Protein changes in mouse bone marrow-derived macrophages polarised with LPS and interferon-γ versus IL-4

Macrophages were derived from mouse bone marrow with M-CSF. They were then stimulated for 24 hours with LPS plus interferon-γ to give classically activated M1-like cells, or with interleukin-4 to give alternatively activated M2-like cells. The two states were compared by label-free proteomics of whole-cell lysates.

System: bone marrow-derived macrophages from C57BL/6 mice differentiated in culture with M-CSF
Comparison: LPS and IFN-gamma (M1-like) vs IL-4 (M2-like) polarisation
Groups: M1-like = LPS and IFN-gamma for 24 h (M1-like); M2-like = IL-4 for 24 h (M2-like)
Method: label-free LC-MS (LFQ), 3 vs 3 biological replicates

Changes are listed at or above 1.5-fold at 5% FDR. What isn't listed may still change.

Of 1482 proteins tested, 13 were higher and 4 lower in “M1-like” than in “M2-like”.

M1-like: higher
Cd14  6.5x, 3/3 agree
Acsl1  5.8x, 3/3 agree
Ifi47  4.1x, 3/3 agree
Stat3  3.6x, 3/3 agree
Zbp1  3.4x, 3/3 agree
Rpl21  2.8x, 3/3 agree
Parp14  2.8x, 3/3 agree
Ifit1  2.7x, 3/3 agree
Acod1  2.6x, 3/3 agree
Hmox1  2.5x, 3/3 agree
Prdx5  2.5x, 3/3 agree
Tmsb4x  2.4x, 3/3 agree
Stat1  2.1x, 3/3 agree

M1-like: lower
Arg1  11x, 3/3 agree
Cd36  3.2x, 3/3 agree
Anxa7  2.8x, 3/3 agree
Anxa4  2.5x, 3/3 agree

Proteins higher in M1-like cells are largely interferon and Toll-like receptor response products, including Stat1, Ifit1, Zbp1, Ifi47, Acod1 (which makes itaconate) and heme oxygenase-1. The largest decrease is arginase-1, a hallmark of IL-4-driven polarisation in mouse macrophages. The scavenger receptor Cd36 also falls.